**Akkermansia muciniphila Tetratricopeptide repeat protein (Amuc_1443) [B2UKZ2]**

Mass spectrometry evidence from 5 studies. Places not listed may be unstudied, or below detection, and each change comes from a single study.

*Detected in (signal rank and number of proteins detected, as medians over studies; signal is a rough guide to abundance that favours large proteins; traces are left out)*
- cultured cells; #290 of 710 (3 studies, 280 to 320)
- feces (Mus musculus with Bacteroides caecimuris with Akkermansia muciniphila); #1800 of 3900 (1 study)

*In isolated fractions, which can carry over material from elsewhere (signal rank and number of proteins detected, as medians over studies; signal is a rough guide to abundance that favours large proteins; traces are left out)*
- cultured cells, extracellular vesicles; #66 of 1200 (1 study)
- cultured cells, EV-free supernatant; #220 of 1000 (1 study)

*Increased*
- added Akkermansia muciniphila vs Bacteroides caecimuris alone, in control mice — feces of gnotobiotic mice colonized with Bacteroides caecimuris — quantified only in wild type, +Akkermansia (n=6)
- added Akkermansia muciniphila vs Bacteroides caecimuris alone, in Hsp60-deleted mice — feces of gnotobiotic mice colonized with Bacteroides caecimuris — quantified only in Hsp60 deletion, +Akkermansia (n=6)

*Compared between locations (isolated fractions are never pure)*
- extracellular vesicles vs EV-free supernatant — secreted fractions of Akkermansia muciniphila culture medium — 1.6× higher (n=3)